== Tetraspanin-5 (TSPAN5) in Homo sapiens ==

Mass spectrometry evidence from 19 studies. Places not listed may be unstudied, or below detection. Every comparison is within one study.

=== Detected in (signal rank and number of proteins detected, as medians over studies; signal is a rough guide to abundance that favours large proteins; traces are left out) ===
• endothelial colony forming cells: #2400 of 8300 (1 study)
• HCT116 cells: #4900 of 8300 (1 study)
• IMR-90 cells: #5500 of 8800 (1 study)

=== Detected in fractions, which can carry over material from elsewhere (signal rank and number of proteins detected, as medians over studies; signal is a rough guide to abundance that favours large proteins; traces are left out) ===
• IMR-90 cells, soluble fraction: #1300 of 7100 (1 study)

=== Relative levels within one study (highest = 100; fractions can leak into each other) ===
• MOLT-4 cells 100, TALL-104 cells 83, COG-LL-317 cells 81, COG-LL-332h cells 64, down to Kasumi-10 cells 7
• fractions of MDA-MB-231 cells: small extracellular vesicles 100, motile vesicles 18, large extracellular vesicles 15, blebbisomes 10

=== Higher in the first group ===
• primary human intrahepatic cholangiocytes grown in culture; 3 µM Compound X (18 h) vs DMSO vehicle: 1.8x (n=3)
• human neural stem cells differentiated in culture for 14 days vs human neural stem cells in culture; 14 days of differentiation (PBS) vs undifferentiated: 2.4x (n=3)
• human EW-7 Ewing sarcoma cells with doxycycline-inducible EWSR1-FLI1 shRNA; doxycycline-induced EWSR1-FLI1 knockdown vs untreated: 2x (n=3)
• human HCT-116 colon cancer cells; CB039 (24 h) vs DMSO: 1.6x (n=4)
• human HMC3 microglial cells; narciclasine (24 h) vs DMSO: 2.1x (n=3)
• human HMC3 microglial cells; Torin2 (24 h) vs DMSO: 4.2x (n=3)
• human hiPSC-derived Ngn2-induced neurons vs human hiPSCs; Ngn2-induced neurons (18 days) vs hiPSCs: 4.3x (n=2)
• human ReNcell neural stem cells differentiated into neurons; day 8 vs day 0 of neuronal induction, 3D culture: 2.5x (n=2)
• human ReNcell neural stem cells differentiated into neurons; day 18 vs day 0 of neuronal induction, 3D culture: 2.8x (n=2)

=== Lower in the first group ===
• human A431 epidermoid carcinoma cells; gefitinib (48 h) vs untreated, both with control siRNA: 1.4x (n=3)
• human HFFF-TERT fibroblasts; vaccinia virus 8 h vs 18 h mock: 1.4x (n=3)
• human HFFF-TERT fibroblasts; vaccinia virus 12 h vs 18 h mock: 1.8x (n=3)
• human HFFF-TERT fibroblasts; vaccinia virus 18 h vs 18 h mock: 2x (n=3)
• human HFFF-TERT fibroblasts, cell-surface glycoprotein enrichment; vaccinia virus infection (18 h) vs mock: 2.4x (n=2)
• human PANC-1 pancreatic cancer cells; RMC-7977 (24 h) vs DMSO: 2x (n=3)

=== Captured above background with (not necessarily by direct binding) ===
• streptavidin pull-downs of surface proximity-biotinylated proteins from human BLM melanoma cells; anti-PD-L1 proximity biotinylation pull-down vs IgG1 isotype control: 3.2x (n=3)

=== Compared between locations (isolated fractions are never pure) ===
• Homo sapiens cardiac progenitor cells extracellular vesicles; P2 subpopulation vs unfractionated bulk sEVs: 3.1x higher (n=4)
• small extracellular vesicles from human cardiac progenitor cell cultures, SEC-separated; P1 vs P2 subpopulation: 3.2x lower (n=4)
• extracellular vesicles from conditioned medium of human Jurkat cells; 30,000 g pellet vs 10,000 g pellet: 1.7x higher (n=3)
• extracellular vesicles from conditioned medium of human Jurkat cells; 100,000 g pellet vs 10,000 g pellet: 4.8x higher (n=3)
• extracellular vesicles from human MDA-MB-231 breast cancer cells; MoVes vs small EVs: 5.4x lower (n=3)